atpA – ATP synthase subunit alpha, chloroplastic, Vitis vinifera

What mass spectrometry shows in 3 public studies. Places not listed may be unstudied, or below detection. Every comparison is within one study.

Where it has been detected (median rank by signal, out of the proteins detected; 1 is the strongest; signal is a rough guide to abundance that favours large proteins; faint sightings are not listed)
- leaf (Vitis vinifera with Grapevine red blotch virus) — no. 4 of 3000 (1 study)
- leaf — no. 5 of 2900 (1 study)
- young leaf — no. 7 of 2400 (1 study)
- leaf petiole — no. 9 of 3900 (1 study)
- young leaf (Vitis vinifera with Grapevine red blotch virus) — no. 11 of 2400 (1 study)
- leaf petiole (Vitis vinifera with Grapevine red blotch virus) — no. 16 of 4000 (1 study)
- berry mesocarp — no. 56 of 1400 (1 study)
- berry skin — no. 91 of 1000 (1 study)
- berry skin (Vitis vinifera with Vitis berlandieri with Vitis riparia) — no. 99 of 1000 (1 study)
- berry skin (Vitis vinifera with Vitis labrusca) — no. 130 of 820 (1 study)

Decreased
- berry mesocarp of Niagara Rosada grapevine | veraison vs pre-veraison | 1.9× (n=3)
- berry mesocarp of Niagara Rosada grapevine | post-veraison vs pre-veraison | 5.8× (n=3)
- berry mesocarp of Niagara Rosada grapevine | post-veraison vs veraison | 3× (n=3)